## Protein content of human MDA-MB-231 breast cancer cells treated with DMSO vehicle (rows 1–259 of 7253)

MDA-MB-231 is a triple-negative breast adenocarcinoma cell line with a mesenchymal-like character. Here the cells were treated for 24 h with DMSO, the solvent used to deliver the USP9X inhibitors in this study, and whole-cell lysates were analysed by label-free DIA proteomics.

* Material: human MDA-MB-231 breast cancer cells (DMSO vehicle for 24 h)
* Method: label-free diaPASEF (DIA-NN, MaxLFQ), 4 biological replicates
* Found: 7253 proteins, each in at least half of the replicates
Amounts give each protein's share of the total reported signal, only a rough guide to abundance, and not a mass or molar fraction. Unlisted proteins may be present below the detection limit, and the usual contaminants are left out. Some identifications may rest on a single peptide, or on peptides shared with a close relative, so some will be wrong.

| gene | protein id | protein name | share (%) |
| --- | --- | --- | --- |
| H4C1 | P62805 | Histone H4 | 1.3 |
| H2BC1 | Q96A08 | Histone H2B type 1-A | 1.3 |
| H2BC12/H2BC12L/H2BC5/… | O60814 | Histone H2B type 1-K | 0.79 |
| HSP90AB1/HSP90AB3P | P08238 | Heat shock protein HSP 90-beta | 0.77 |
| KRT8/VIM/KRT7 | P05787 | Keratin, type II cytoskeletal 8 | 0.76 |
| VIM | P08670 | Vimentin | 0.75 |
| ACTB | P60709 | Actin, cytoplasmic 1 | 0.73 |
| GAPDH | P04406 | Glyceraldehyde-3-phosphate dehydrogenase | 0.72 |
| TUBA1C | Q9BQE3 | Tubulin alpha-1C chain | 0.61 |
| H2AC21 | Q8IUE6 | Histone H2A type 2-B | 0.57 |
| RPS27A/UBA52 | P62979 | Ubiquitin-ribosomal protein eS31 fusion protein | 0.52 |
| EEF1A1/EEF1A1P5 | P68104 | Elongation factor 1-alpha 1 | 0.5 |
| LDHA | P00338 | L-lactate dehydrogenase A chain | 0.5 |
| HSP90AA1/HSP90AB1 | P07900 | Heat shock protein HSP 90-alpha | 0.48 |
| ENO1 | P06733 | Alpha-enolase | 0.48 |
| PFN1 | P07737 | Profilin-1 | 0.47 |
| TUBA4A/TUBA3E/TUBA1C | P68366 | Tubulin alpha-4A chain | 0.45 |
| TUBB | P07437 | Tubulin beta chain | 0.45 |
| PKM | P14618 | Pyruvate kinase PKM | 0.42 |
| PPIA | P62937 | Peptidyl-prolyl cis-trans isomerase A | 0.41 |
| H2AC4/H2AZ1/H2AC20/… | P04908 | Histone H2A type 1-B/E | 0.4 |
| ANXA2 | P07355 | Annexin A2 | 0.37 |
| H1-4/H1-3/H1-2 | P10412 | Histone H1.4 | 0.37 |
| TUBB4A/TUBB/TUBB4B/… | P04350 | Tubulin beta-4A chain | 0.36 |
| LGALS1 | P09382 | Galectin-1 | 0.35 |
| HSPA8 | P11142 | Heat shock cognate 71 kDa protein | 0.33 |
| H3-7 | Q5TEC6 | Histone H3-7 | 0.3 |
| H2BC26 | Q8N257 | Histone H2B type 3-B | 0.3 |
| HNRNPA2B1 | P22626 | Heterogeneous nuclear ribonucleoproteins A2/B1 | 0.3 |
| AHNAK | Q09666 | Neuroblast differentiation-associated protein AHNAK | 0.3 |
| CFL1 | P23528 | Cofilin-1 | 0.3 |
| KRT18/KRT19 | P05783 | Keratin, type I cytoskeletal 18 | 0.3 |
| TUBAL3/TUBA4A/TUBA3E/… | A6NHL2 | Tubulin alpha chain-like 3 | 0.29 |
| RAN | P62826 | GTP-binding nuclear protein Ran | 0.28 |
| RAB13/RAB15/RAB8A/… | P51153 | Ras-related protein Rab-13 | 0.28 |
| EZR/MSN/RDX | P15311 | Ezrin | 0.28 |
| RPS8 | P62241 | Small ribosomal subunit protein eS8 | 0.28 |
| HNRNPA1 | P09651 | Heterogeneous nuclear ribonucleoprotein A1 | 0.27 |
| RPS16 | P62249 | Small ribosomal subunit protein uS9 | 0.27 |
| RPL23A | P62750 | Large ribosomal subunit protein uL23 | 0.26 |
| RPL6 | Q02878 | Large ribosomal subunit protein eL6 | 0.26 |
| RPL17 | P18621 | Large ribosomal subunit protein uL22 | 0.25 |
| PRDX1 | Q06830 | Peroxiredoxin-1 | 0.25 |
| TXN | P10599 | Thioredoxin | 0.25 |
| FLNA | P21333 | Filamin-A | 0.24 |
| CLIC1 | O00299 | Chloride intracellular channel protein 1 | 0.24 |
| ANXA5 | P08758 | Annexin A5 | 0.24 |
| RPS6 | P62753 | Small ribosomal subunit protein eS6 | 0.23 |
| NPM1 | P06748 | Nucleophosmin | 0.23 |
| TRAP1 | Q12931 | Heat shock protein 75 kDa, mitochondrial | 0.23 |
| YWHAQ/YWHAB/YWHAG/… | P27348 | 14-3-3 protein theta | 0.22 |
| HMGA1 | P17096 | High mobility group protein HMG-I/HMG-Y | 0.22 |
| APEX1 | P27695 | DNA repair nuclease/redox regulator APEX1 | 0.22 |
| EEF1G | P26641 | Elongation factor 1-gamma | 0.21 |
| TUBA3E/TUBA1C | Q6PEY2 | Tubulin alpha-3E chain | 0.21 |
| RPS25 | P62851 | Small ribosomal subunit protein eS25 | 0.21 |
| LDHB | P07195 | L-lactate dehydrogenase B chain | 0.21 |
| ALDOA | P04075 | Fructose-bisphosphate aldolase A | 0.2 |
| PGAM1 | P18669 | Phosphoglycerate mutase 1 | 0.2 |
| HSPA5 | P11021 | Endoplasmic reticulum chaperone BiP | 0.2 |
| HNRNPDL/HNRNPD | O14979 | Heterogeneous nuclear ribonucleoprotein D-like | 0.2 |
| ANXA1 | P04083 | Annexin A1 | 0.2 |
| NME1/NME2 | P15531 | Nucleoside diphosphate kinase A | 0.19 |
| PTMA | P06454 | Prothymosin alpha | 0.19 |
| NME2P1/NME1/NME2 | O60361 | Putative nucleoside diphosphate kinase | 0.19 |
| EEF2 | P13639 | Elongation factor 2 | 0.19 |
| H2AZ1/H2AZ2 | P0C0S5 | Histone H2A.Z | 0.19 |
| SLC25A3 | Q00325 | Solute carrier family 25 member 3 | 0.19 |
| HSP90B1 | P14625 | Endoplasmin | 0.19 |
| RPL7 | P18124 | Large ribosomal subunit protein uL30 | 0.18 |
| ACTN4/ACTN1 | O43707 | Alpha-actinin-4 | 0.18 |
| HNRNPC | P07910 | Heterogeneous nuclear ribonucleoproteins C1/C2 | 0.18 |
| RPSA | P08865 | Small ribosomal subunit protein uS2 | 0.18 |
| CALR | P27797 | Calreticulin | 0.18 |
| LMNA/LMNB1/LMNB2 | P02545 | Prelamin-A/C | 0.18 |
| PGK1 | P00558 | Phosphoglycerate kinase 1 | 0.17 |
| YWHAE | P62258 | 14-3-3 protein epsilon | 0.17 |
| ARF4/ARF1/ARF5 | P18085 | ADP-ribosylation factor 4 | 0.17 |
| HNRNPK | P61978 | Heterogeneous nuclear ribonucleoprotein K | 0.17 |
| RHOC/RHOA | P08134 | Rho-related GTP-binding protein RhoC | 0.16 |
| RPS9 | P46781 | Small ribosomal subunit protein uS4 | 0.16 |
| RPL22 | P35268 | Large ribosomal subunit protein eL22 | 0.16 |
| RPS3 | P23396 | Small ribosomal subunit protein uS3 | 0.16 |
| EEF1B2 | P24534 | Elongation factor 1-beta | 0.16 |
| SLC25A5/SLC25A6 | P05141 | ADP/ATP translocase 2 | 0.16 |
| EEF1D | P29692 | Elongation factor 1-delta | 0.16 |
| YWHAB | P31946 | 14-3-3 protein beta/alpha | 0.16 |
| PRDX2/PRDX1 | P32119 | Peroxiredoxin-2 | 0.16 |
| EIF4A1/EIF4A2 | P60842 | Eukaryotic initiation factor 4A-I | 0.16 |
| RPL7A | P62424 | Large ribosomal subunit protein eL8 | 0.16 |
| NAP1L1 | P55209 | Nucleosome assembly protein 1-like 1 | 0.16 |
| HSPE1 | P61604 | 10 kDa heat shock protein, mitochondrial | 0.16 |
| EIF5A/EIF5A2 | P63241 | Eukaryotic translation initiation factor 5A-1 | 0.15 |
| RPS20 | P60866 | Small ribosomal subunit protein uS10 | 0.15 |
| RPL12 | P30050 | Large ribosomal subunit protein uL11 | 0.15 |
| CCT8 | P50990 | T-complex protein 1 subunit theta | 0.15 |
| RPS14 | P62263 | Small ribosomal subunit protein uS11 | 0.15 |
| CLTC | Q00610 | Clathrin heavy chain 1 | 0.15 |
| PRDX6 | P30041 | Peroxiredoxin-6 | 0.15 |
| RPL34 | P49207 | Large ribosomal subunit protein eL34 | 0.15 |
| TPI1 | P60174 | Triosephosphate isomerase | 0.15 |
| RPS13 | P62277 | Small ribosomal subunit protein uS15 | 0.15 |
| RPL35 | P42766 | Large ribosomal subunit protein uL29 | 0.15 |
| RPL27A | P46776 | Large ribosomal subunit protein uL15 | 0.15 |
| RPL3 | P39023 | Large ribosomal subunit protein uL3 | 0.14 |
| RPL10A | P62906 | Large ribosomal subunit protein uL1 | 0.14 |
| HSPD1 | P10809 | 60 kDa heat shock protein, mitochondrial | 0.14 |
| RPS12 | P25398 | Small ribosomal subunit protein eS12 | 0.14 |
| RPS28 | P62857 | Small ribosomal subunit protein eS28 | 0.14 |
| PCBP3/PCBP2 | P57721 | Poly(rC)-binding protein 3 | 0.14 |
| RPS2 | P15880 | Small ribosomal subunit protein uS5 | 0.14 |
| MSN | P26038 | Moesin | 0.13 |
| NCL | P19338 | Nucleolin | 0.13 |
| PPIB | P23284 | Peptidyl-prolyl cis-trans isomerase B | 0.13 |
| YWHAZ | P63104 | 14-3-3 protein zeta/delta | 0.13 |
| RPL4 | P36578 | Large ribosomal subunit protein uL4 | 0.13 |
| HNRNPU | Q00839 | Heterogeneous nuclear ribonucleoprotein U | 0.13 |
| FKBP1A | P62942 | Peptidyl-prolyl cis-trans isomerase FKBP1A | 0.13 |
| RACK1 | P63244 | Small ribosomal subunit protein RACK1 | 0.13 |
| RPS3A | P61247 | Small ribosomal subunit protein eS1 | 0.13 |
| RPL24 | P83731 | Large ribosomal subunit protein eL24 | 0.13 |
| RPS15A | P62244 | Small ribosomal subunit protein uS8 | 0.13 |
| RPL13 | P26373 | Large ribosomal subunit protein eL13 | 0.12 |
| PDIA3 | P30101 | Protein disulfide-isomerase A3 | 0.12 |
| ATP5F1B | P06576 | ATP synthase F(1) complex subunit beta, mitochondrial | 0.12 |
| TUBA4B | Q9H853 | Tubulin-like protein alpha-4B | 0.12 |
| VDAC1 | P21796 | Non-selective voltage-gated ion channel VDAC1 | 0.12 |
| CLTCL1/CLTC | P53675 | Clathrin heavy chain 2 | 0.12 |
| P4HB | P07237 | Protein disulfide-isomerase | 0.12 |
| RPL27 | P61353 | Large ribosomal subunit protein eL27 | 0.12 |
| FLNB | O75369 | Filamin-B | 0.12 |
| RPS18 | P62269 | Small ribosomal subunit protein uS13 | 0.12 |
| ERP29 | P30040 | Endoplasmic reticulum resident protein 29 | 0.12 |
| ACTN1 | P12814 | Alpha-actinin-1 | 0.12 |
| RAB1A/RAB1B | P62820 | Ras-related protein Rab-1A | 0.12 |
| RPLP0 | P05388 | Large ribosomal subunit protein uL10 | 0.12 |
| TKT | P29401 | Transketolase | 0.12 |
| HNRNPR/SYNCRIP | O43390 | Heterogeneous nuclear ribonucleoprotein R | 0.12 |
| HSPA9 | P38646 | Stress-70 protein, mitochondrial | 0.12 |
| RPL14 | P50914 | Large ribosomal subunit protein eL14 | 0.11 |
| HNRNPD | Q14103 | Heterogeneous nuclear ribonucleoprotein D0 | 0.11 |
| LASP1 | Q14847 | LIM and SH3 domain protein 1 | 0.11 |
| RPL26/RPL26L1 | P61254 | Large ribosomal subunit protein uL24 | 0.11 |
| RPL19 | P84098 | Large ribosomal subunit protein eL19 | 0.11 |
| RPS4X | P62701 | Small ribosomal subunit protein eS4, X isoform | 0.11 |
| RPL23 | P62829 | Large ribosomal subunit protein uL14 | 0.11 |
| RPL15 | P61313 | Large ribosomal subunit protein eL15 | 0.11 |
| PLEC | Q15149 | Plectin | 0.11 |
| CANX | P27824 | Calnexin | 0.11 |
| CCT4 | P50991 | T-complex protein 1 subunit delta | 0.11 |
| STMN1/STMN2 | P16949 | Stathmin | 0.11 |
| EIF6 | P56537 | Eukaryotic translation initiation factor 6 | 0.11 |
| PHB1 | P35232 | Prohibitin 1 | 0.11 |
| TAGLN2 | P37802 | Transgelin-2 | 0.11 |
| HSPA6 | P17066 | Heat shock 70 kDa protein 6 | 0.11 |
| PRDX3 | P30048 | Thioredoxin-dependent peroxide reductase, mitochondrial | 0.11 |
| RAB5A/RAB5C/RAB5B | P20339 | Ras-related protein Rab-5A | 0.11 |
| RPS23 | P62266 | Small ribosomal subunit protein uS12 | 0.11 |
| GDI2 | P50395 | Rab GDP dissociation inhibitor beta | 0.11 |
| SET | Q01105 | Protein SET | 0.11 |
| NONO | Q15233 | Non-POU domain-containing octamer-binding protein | 0.11 |
| DDX39A/DDX39B | O00148 | ATP-dependent RNA helicase DDX39A | 0.11 |
| HNRNPH1 | P31943 | Heterogeneous nuclear ribonucleoprotein H | 0.11 |
| DDX5/DDX17 | P17844 | Probable ATP-dependent RNA helicase DDX5 | 0.11 |
| RPL35A | P18077 | Large ribosomal subunit protein eL33 | 0.1 |
| FUS/TAF15 | P35637 | RNA-binding protein FUS | 0.1 |
| VDAC2 | P45880 | Non-selective voltage-gated ion channel VDAC2 | 0.1 |
| ILF3 | Q12906 | Interleukin enhancer-binding factor 3 | 0.1 |
| VCP | P55072 | Transitional endoplasmic reticulum ATPase | 0.1 |
| ARHGDIA | P52565 | Rho GDP-dissociation inhibitor 1 | 0.1 |
| RPS21 | P63220 | Small ribosomal subunit protein eS21 | 0.1 |
| RPS11 | P62280 | Small ribosomal subunit protein uS17 | 0.1 |
| HNRNPM | P52272 | Heterogeneous nuclear ribonucleoprotein M | 0.1 |
| RPL13A | P40429 | Large ribosomal subunit protein uL13 | 0.1 |
| MDH1 | P40925 | Malate dehydrogenase, cytoplasmic | 0.099 |
| MYH9/MYH10 | P35579 | Myosin-9 | 0.099 |
| PABPC1/PABPC1L/PABPC3 | P11940 | Polyadenylate-binding protein 1 | 0.098 |
| LCP1/PLS3/PLS1 | P13796 | Plastin-2 | 0.098 |
| WDR1 | O75083 | WD repeat-containing protein 1 | 0.098 |
| ATP5F1A | P25705 | ATP synthase F(1) complex subunit alpha, mitochondrial | 0.097 |
| GDI1/GDI2 | P31150 | Rab GDP dissociation inhibitor alpha | 0.097 |
| SNRPB | P14678 | Small nuclear ribonucleoprotein-associated proteins B and B' | 0.096 |
| CTSD | P07339 | Cathepsin D | 0.094 |
| YBX1 | P67809 | Y-box-binding protein 1 | 0.094 |
| RPL18 | Q07020 | Large ribosomal subunit protein eL18 | 0.094 |
| RPL18A | Q02543 | Large ribosomal subunit protein eL20 | 0.094 |
| PRKCSH | P14314 | Glucosidase 2 subunit beta | 0.094 |
| RPL29 | P47914 | Large ribosomal subunit protein eL29 | 0.093 |
| EIF4A3/EIF4A1/EIF4A2 | P38919 | Eukaryotic initiation factor 4A-III | 0.092 |
| PRSS1 | P07477 | Serine protease 1 | 0.092 |
| RPL31 | P62899 | Large ribosomal subunit protein eL31 | 0.092 |
| RPL30 | P62888 | Large ribosomal subunit protein eL30 | 0.092 |
| RAC2/RHOQ/RAC3/… | P15153 | Ras-related C3 botulinum toxin substrate 2 | 0.092 |
| RPL8 | P62917 | Large ribosomal subunit protein uL2 | 0.091 |
| GSTO1 | P78417 | Glutathione S-transferase omega-1 | 0.09 |
| CAP1 | Q01518 | Adenylyl cyclase-associated protein 1 | 0.09 |
| RPL9 | P32969 | Large ribosomal subunit protein uL6 | 0.089 |
| CALM1/CALM2/CALM3 | P0DP23 | Calmodulin-1 | 0.088 |
| PHB2 | Q99623 | Prohibitin-2 | 0.088 |
| SNRPD3 | P62318 | Small nuclear ribonucleoprotein Sm D3 | 0.086 |
| CCT2 | P78371 | T-complex protein 1 subunit beta | 0.086 |
| SEC61A1 | P61619 | Protein transport protein Sec61 subunit alpha isoform 1 | 0.086 |
| ACTA2/ACTA1 | P62736 | Actin, aortic smooth muscle | 0.086 |
| SAR1A/SAR1B | Q9NR31 | Small COPII coat GTPase SAR1A | 0.085 |
| TPM4 | P67936 | Tropomyosin alpha-4 chain | 0.084 |
| MDH2 | P40926 | Malate dehydrogenase, mitochondrial | 0.084 |
| PSMA7 | O14818 | Proteasome subunit alpha type-7 | 0.083 |
| RPL11 | P62913 | Large ribosomal subunit protein uL5 | 0.083 |
| HMGB1 | P09429 | High mobility group protein B1 | 0.083 |
| STIP1 | P31948 | Stress-induced-phosphoprotein 1 | 0.083 |
| SNRPE | P62304 | Small nuclear ribonucleoprotein E | 0.082 |
| SRSF4/SRSF5/SRSF6 | Q08170 | Serine/arginine-rich splicing factor 4 | 0.082 |
| HNRNPA3 | P51991 | Heterogeneous nuclear ribonucleoprotein A3 | 0.082 |
| AHCY | P23526 | Adenosylhomocysteinase | 0.081 |
| CSE1L | P55060 | Exportin-2 | 0.081 |
| RPL10 | P27635 | Large ribosomal subunit protein uL16 | 0.081 |
| CAP2/CAP1 | P40123 | Adenylyl cyclase-associated protein 2 | 0.081 |
| TPM3 | P06753 | Tropomyosin alpha-3 chain | 0.08 |
| KPNB1 | Q14974 | Importin subunit beta-1 | 0.08 |
| CD44 | P16070 | CD44 antigen | 0.08 |
| RPL38 | P63173 | Large ribosomal subunit protein eL38 | 0.079 |
| H1-2 | P16403 | Histone H1.2 | 0.079 |
| SRSF3 | P84103 | Serine/arginine-rich splicing factor 3 | 0.078 |
| RPS19 | P39019 | Small ribosomal subunit protein eS19 | 0.078 |
| MYL12B/MYL12A | O14950 | Myosin regulatory light chain 12B | 0.078 |
| PARK7 | Q99497 | Parkinson disease protein 7 | 0.078 |
| XRCC5 | P13010 | X-ray repair cross-complementing protein 5 | 0.078 |
| RPS5 | P46782 | Small ribosomal subunit protein uS7 | 0.077 |
| HNRNPAB | Q99729 | Heterogeneous nuclear ribonucleoprotein A/B | 0.077 |
| CAPZB | P47756 | F-actin-capping protein subunit beta | 0.077 |
| PSMC1 | P62191 | 26S proteasome regulatory subunit 4 | 0.077 |
| GNAI2/GNAI3/GNAT2/… | P04899 | Guanine nucleotide-binding protein G(i) subunit alpha-2 | 0.077 |
| TGM2 | P21980 | Protein-glutamine gamma-glutamyltransferase 2 | 0.077 |
| PAFAH1B2 | P68402 | Platelet-activating factor acetylhydrolase IB subunit alpha2 | 0.076 |
| LRRC59 | Q96AG4 | Leucine-rich repeat-containing protein 59 | 0.075 |
| CS | O75390 | Citrate synthase, mitochondrial | 0.074 |
| TMPO | P42166 | Lamina-associated polypeptide 2, isoform alpha | 0.074 |
| G3BP1/G3BP2 | Q13283 | Ras GTPase-activating protein-binding protein 1 | 0.073 |
| PCBP1 | Q15365 | Poly(rC)-binding protein 1 | 0.073 |
| PTBP1 | P26599 | Polypyrimidine tract-binding protein 1 | 0.072 |
| NME2 | P22392 | Nucleoside diphosphate kinase B | 0.072 |
| RPLP2 | P05387 | Large ribosomal subunit protein P2 | 0.072 |
| PTGES3 | Q15185 | Prostaglandin E synthase 3 | 0.072 |
| RTN4 | Q9NQC3 | Reticulon-4 | 0.071 |
| FDPS | P14324 | Farnesyl pyrophosphate synthase | 0.071 |
| ANXA6 | P08133 | Annexin A6 | 0.07 |
| MYL6B/MYL6 | P14649 | Myosin light chain 6B | 0.07 |
| PSMA1 | P25786 | Proteasome subunit alpha type-1 | 0.07 |
| RPS15 | P62841 | Small ribosomal subunit protein uS19 | 0.069 |
| RPL32 | P62910 | Large ribosomal subunit protein eL32 | 0.069 |
| DHX9 | Q08211 | ATP-dependent RNA helicase A | 0.069 |
| ANP32B | Q92688 | Acidic leucine-rich nuclear phosphoprotein 32 family member B | 0.068 |
| PCNA | P12004 | Proliferating cell nuclear antigen | 0.068 |
| CORO1C | Q9ULV4 | Coronin-1C | 0.068 |
| SRSF7 | Q16629 | Serine/arginine-rich splicing factor 7 | 0.068 |
| CCT5 | P48643 | T-complex protein 1 subunit epsilon | 0.068 |
| CAPZA1 | P52907 | F-actin-capping protein subunit alpha-1 | 0.067 |
| UBE2N | P61088 | Ubiquitin-conjugating enzyme E2 N | 0.067 |
| TCP1 | P17987 | T-complex protein 1 subunit alpha | 0.067 |

The most abundant proteins are histones, actin, tubulins, translation elongation factors, HSP90 and glycolytic enzymes such as GAPDH, LDHA, ENO1 and PKM. Vimentin ranks near the top, which fits the mesenchymal-like nature of this line.